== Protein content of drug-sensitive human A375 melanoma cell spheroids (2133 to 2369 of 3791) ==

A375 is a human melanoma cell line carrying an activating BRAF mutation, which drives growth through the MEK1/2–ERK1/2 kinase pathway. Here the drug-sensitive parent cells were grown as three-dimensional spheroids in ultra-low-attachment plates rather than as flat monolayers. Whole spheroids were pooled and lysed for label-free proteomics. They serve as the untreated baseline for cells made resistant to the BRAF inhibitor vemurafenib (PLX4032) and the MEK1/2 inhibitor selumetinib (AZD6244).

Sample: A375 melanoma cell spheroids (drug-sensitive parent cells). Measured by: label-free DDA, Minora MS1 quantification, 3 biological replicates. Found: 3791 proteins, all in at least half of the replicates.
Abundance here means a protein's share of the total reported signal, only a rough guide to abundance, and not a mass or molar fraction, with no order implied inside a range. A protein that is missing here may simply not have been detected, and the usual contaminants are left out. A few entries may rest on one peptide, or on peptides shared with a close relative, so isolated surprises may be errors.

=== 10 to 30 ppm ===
gene_name	protein_name
AARS2	Alanine--tRNA ligase, mitochondrial
ABCD1	ATP-binding cassette sub-family D member 1
ABCD3	ATP-binding cassette sub-family D member 3
ACP6	Lysophosphatidic acid phosphatase type 6
ACTR10	Actin-related protein 10
ACTR1B	Beta-centractin
ADAM10	Disintegrin and metalloproteinase domain-containing protein 10
ADGRE5	Adhesion G protein-coupled receptor E5
ADI1	Acireductone dioxygenase
ADPGK	ADP-dependent glucokinase
ALG1	Chitobiosyldiphosphodolichol beta-mannosyltransferase
AP1S1	AP complex subunit sigma
AP2S1	AP complex subunit sigma
ARID1A	AT-rich interactive domain-containing protein 1A
ASIC1	Acid-sensing ion channel 1
ATPAF2	ATP synthase mitochondrial F1 complex assembly factor 2
ATXN10	Ataxin-10
B2M	Beta-2-microglobulin
BAG2	BAG family molecular chaperone regulator 2
C11orf54	Ester hydrolase C11orf54
CA9	Carbonic anhydrase 9
CACNA1A	Voltage-dependent P/Q-type calcium channel subunit alpha
CCDC51	Mitochondrial potassium channel
CCDC93	Coiled-coil domain-containing protein 93
CD74	HLA class II histocompatibility antigen gamma chain
CDC123	Cell division cycle protein 123 homolog
CDC16	Cell division cycle protein 16 homolog
CDK6	Cyclin-dependent kinase 6
CFAP65	Cilia- and flagella-associated protein 65
CFL2	Cofilin-2
CHMP6	Charged multivesicular body protein 6
CKB	Creatine kinase B-type
COL6A1	Collagen alpha-1(VI) chain
COPS8	COP9 signalosome complex subunit 8
COX7A2L	Cytochrome c oxidase subunit 7A2-like, mitochondrial
CPA4	Carboxypeptidase A4
CPNE1	Copine-1
CPSF1	Cleavage and polyadenylation specificity factor subunit 1
CRNKL1	Crooked neck-like protein 1
CTBP1	C-terminal-binding protein 1
CTNNBL1	Beta-catenin-like protein 1
CTR9	RNA polymerase-associated protein CTR9 homolog
CTSK	Cathepsin K
CYP4F8	Cytochrome P450 4F8
DCAF7	DDB1- and CUL4-associated factor 7
DDX56	Probable ATP-dependent RNA helicase DDX56
DECR2	Peroxisomal 2,4-dienoyl-CoA reductase [(3E)-enoyl-CoA-producing]
DERL1	Derlin-1
DHCR24	Delta(24)-sterol reductase
DHRS4	Dehydrogenase/reductase SDR family member 4
DNAJC9	DnaJ homolog subfamily C member 9
DNM1	Dynamin-1
DOCK5	Dedicator of cytokinesis protein 5
DRAP1	Dr1-associated corepressor
DYNLL2	Dynein light chain 2, cytoplasmic
E2F1	Transcription factor E2F1
EIF3K	Eukaryotic translation initiation factor 3 subunit K
ELOA	Elongin-A
ELOF1	Transcription elongation factor 1 homolog
EMILIN2	EMILIN-2
ENSA	Alpha-endosulfine
EPDR1	Mammalian ependymin-related protein 1
EPHA3	Ephrin type-A receptor 3
EPHB4	EPH receptor B4, isoform CRA_b
ERGIC2	Endoplasmic reticulum-Golgi intermediate compartment protein 2
ETFDH	Electron transfer flavoprotein-ubiquinone oxidoreductase, mitochondrial
EXOSC6	Exosome complex component MTR3
EXOSC8	Exosome complex component RRP43
FBXL18	F-box/LRR-repeat protein 18
GABARAPL2	Gamma-aminobutyric acid receptor-associated protein-like 2
GABBR1	Gamma-aminobutyric acid type B receptor subunit 1
GDAP1	Ganglioside-induced differentiation-associated protein 1
GGT7	Glutathione hydrolase 7
GNPDA2	Glucosamine-6-phosphate deaminase 2
GPX8	Glutathione peroxidase
GRN	Progranulin
GSTM2	Glutathione S-transferase Mu 2
GTF2F2	General transcription factor IIF subunit 2
GUK1	Guanylate kinase
HIBCH	3-hydroxyisobutyryl-CoA hydrolase, mitochondrial
HSPA14	Heat shock 70 kDa protein 14
HTT	Huntingtin
IAH1	Isoamyl acetate-hydrolyzing esterase 1 homolog
IDUA	Alpha-L-iduronidase
IFIT5	Interferon-induced protein with tetratricopeptide repeats 5
IGFBP3	Insulin-like growth factor binding protein 3 isoform b
IMP3	U3 small nucleolar ribonucleoprotein protein IMP3
IMPDH1	Inosine-5'-monophosphate dehydrogenase
INPPL1	Phosphatidylinositol 3,4,5-trisphosphate 5-phosphatase 2
ISG20	Interferon-stimulated gene 20 kDa protein
ITGB5	Integrin beta-5
JMJD6	Bifunctional arginine demethylase and lysyl-hydroxylase JMJD6
KDM1A	Lysine-specific histone demethylase 1A
KRAS	GTPase KRas
L1RE1	LINE-1 retrotransposable element ORF1 protein
LANCL2	LanC-like protein 2
LEMD2	LEM domain-containing protein 2
LGALS3	Galectin-3
LIMA1	LIM domain and actin-binding protein 1
LSM12	Protein LSM12 homolog
LUC7L	Putative RNA-binding protein Luc7-like 1
MARCHF5	E3 ubiquitin-protein ligase MARCHF5
MEPCE	7SK snRNA methylphosphate capping enzyme
MGP	Matrix Gla protein
MOV10L1	RNA helicase Mov10l1
MRPL11	Large ribosomal subunit protein uL11m
MRPL38	Large ribosomal subunit protein mL38
MRPL49	Large ribosomal subunit protein mL49
MRPL53	Large ribosomal subunit protein mL53
MRPS31	Small ribosomal subunit protein mS31
MRPS35	Small ribosomal subunit protein mS35
MSH3	DNA mismatch repair protein Msh3
MTX2	Metaxin-2
MUC19	Mucin-19
MYO1B	Unconventional myosin-Ib
MYO7A	Unconventional myosin-VIIa
NAGK	N-acetyl-D-glucosamine kinase
NDUFA4	Cytochrome c oxidase subunit NDUFA4
NDUFA6	NADH dehydrogenase [ubiquinone] 1 alpha subcomplex subunit 6
NDUFAF2	NADH dehydrogenase [ubiquinone] 1 alpha subcomplex assembly factor 2
NDUFB3	NADH dehydrogenase [ubiquinone] 1 beta subcomplex subunit 3
NDUFB6	NADH dehydrogenase [ubiquinone] 1 beta subcomplex subunit 6
NID1	Nidogen-1
NIF3L1	NIF3-like protein 1
NMD3	60S ribosomal export protein NMD3
NME3	Nucleoside diphosphate kinase 3
NOB1	RNA-binding protein NOB1
NOL9	Polynucleotide 5'-hydroxyl-kinase NOL9
NTPCR	Cancer-related nucleoside-triphosphatase
NUCKS1	Nuclear ubiquitous casein and cyclin-dependent kinase substrate 1
NUDCD2	NudC domain-containing protein 2
NUDCD3	NudC domain-containing protein 3
NUP133	Nuclear pore complex protein Nup133
OGA	Protein O-GlcNAcase
OGFR	Opioid growth factor receptor
OGT	UDP-N-acetylglucosamine--peptide N-acetylglucosaminyltransferase 110 kDa subunit
OXSM	3-oxoacyl-[acyl-carrier-protein] synthase, mitochondrial
PALLD	Palladin
PARP4	Protein mono-ADP-ribosyltransferase PARP4
PCCA	Propionyl-CoA carboxylase alpha chain, mitochondrial
PDCD10	Programmed cell death protein 10
PDHX	Pyruvate dehydrogenase protein X component, mitochondrial
PDS5B	Sister chromatid cohesion protein PDS5 homolog B
PEX16	Peroxisomal membrane protein PEX16
PGLS	6-phosphogluconolactonase
PGPEP1	Pyroglutamyl-peptidase 1
PIGU	GPI-anchor transamidase component PIGU
PLBD2	Putative phospholipase B-like 2
PMVK	Phosphomevalonate kinase
PNKP	Bifunctional polynucleotide phosphatase/kinase
PNPO	Pyridoxine-5'-phosphate oxidase
PPIC	Peptidyl-prolyl cis-trans isomerase C
PPP1R10	Serine/threonine-protein phosphatase 1 regulatory subunit 10
PPP1R7	Protein phosphatase 1 regulatory subunit 7
PRPSAP1	Phosphoribosyl pyrophosphate synthase-associated protein 1
PRRC2A	Protein PRRC2A
PSMB9	Proteasome subunit beta
PSME4	Proteasome activator complex subunit 4
PTBP3	Polypyrimidine tract-binding protein 3
PTPN12	Tyrosine-protein phosphatase non-receptor type 12
QTRT1	Queuine tRNA-ribosyltransferase catalytic subunit 1
RAB1C	Putative Ras-related protein Rab-1C
RANBP3	Ran-binding protein 3
RAP1A	Ras-related protein Rap-1A
RB1	Retinoblastoma-associated protein
RBM12B	RNA-binding protein 12B
RFC4	Replication factor C subunit 4
RIDA	2-iminobutanoate/2-iminopropanoate deaminase
RIOK1	Serine/threonine-protein kinase RIO1
RNASEH2B	Ribonuclease H2 subunit B
RNF2	E3 ubiquitin-protein ligase RING2
RNF213	E3 ubiquitin-protein ligase RNF213
RRP1B	Ribosomal RNA processing protein 1 homolog B
RTCA	RNA 3'-terminal phosphate cyclase
RYR1	Ryanodine receptor 1
S100A16	Protein S100-A16
SALL1	Sal-like protein 1
SAP18	Histone deacetylase complex subunit SAP18
SDSL	Serine dehydratase-like
SELENOI	Ethanolaminephosphotransferase 1
SF3B4	Splicing factor 3B subunit 4
SGSH	N-sulphoglucosamine sulphohydrolase
SH3BGRL	Adapter SH3BGRL
SLC35B2	Adenosine 3'-phospho 5'-phosphosulfate transporter 1
SLFN5	Schlafen family member 5
SMARCD1	SWI/SNF-related matrix-associated actin-dependent regulator of chromatin subfamily D member 1
SMN1	Survival motor neuron protein
SMNDC1	Survival of motor neuron-related-splicing factor 30
SNTB2	Beta-2-syntrophin
SPANXB1	Sperm protein associated with the nucleus on the X chromosome B1
SPART	Spartin
SPPL2A	Signal peptide peptidase-like 2A
SRGAP2	SLIT-ROBO Rho GTPase-activating protein 2
STAT5A	Signal transducer and activator of transcription
STRA6	Receptor for retinol uptake STRA6
SUPT6H	Transcription elongation factor SPT6
SYMPK	Symplekin
TAP1	Antigen peptide transporter 1
TAP2	Antigen peptide transporter 2
TBCE	Tubulin-specific chaperone E
TCEA1	Transcription elongation factor A protein 1
TERF2IP	Telomeric repeat-binding factor 2-interacting protein 1
TFB2M	Dimethyladenosine transferase 2, mitochondrial
THEM4	Acyl-coenzyme A thioesterase THEM4
TIMM23	Mitochondrial import inner membrane translocase subunit Tim23
TMED1	Transmembrane emp24 domain-containing protein 1
TMEM126A	Transmembrane protein 126A
TMEM14C	Transmembrane protein 14C
TNPO3	Transportin-3
TOLLIP	Toll-interacting protein
TOMM22	Mitochondrial import receptor subunit TOM22 homolog
TRIR	Telomerase RNA component interacting RNase
TRMT1L	tRNA (guanine(27)-N(2))-dimethyltransferase
TRNT1	CCA tRNA nucleotidyltransferase 1, mitochondrial
TSG101	Tumor susceptibility gene 101 protein
TSPAN4	Tetraspanin-4
TXNRD2	Thioredoxin reductase 2, mitochondrial
UBASH3B	Ubiquitin-associated and SH3 domain-containing protein B
UBE2E1	Ubiquitin-conjugating enzyme E2 E1
UBE2L5	Ubiquitin-conjugating enzyme E2 L5
UBE2T	Ubiquitin-conjugating enzyme E2 T
UBE2Z	Ubiquitin-conjugating enzyme E2 Z
UBL5	Ubiquitin-like protein 5
UNC45A	Protein unc-45 homolog A
UQCRB	Cytochrome b-c1 complex subunit 7
UTP20	Small subunit processome component 20 homolog
UTP3	Something about silencing protein 10
VAMP3	Vesicle-associated membrane protein 3
VAPB	Vesicle-associated membrane protein-associated protein B/C
VEPH1	Ventricular zone-expressed PH domain-containing protein homolog 1
VMP1	Vacuole membrane protein 1
VPS11	Vacuolar protein sorting-associated protein 11 homolog
VTA1	Chromosome 6 open reading frame 55, isoform CRA_b
WDR75	WD repeat-containing protein 75
XRCC1	DNA repair protein XRCC1
YLPM1	YLP motif-containing protein 1
ZBED3	Zinc finger BED domain-containing protein 3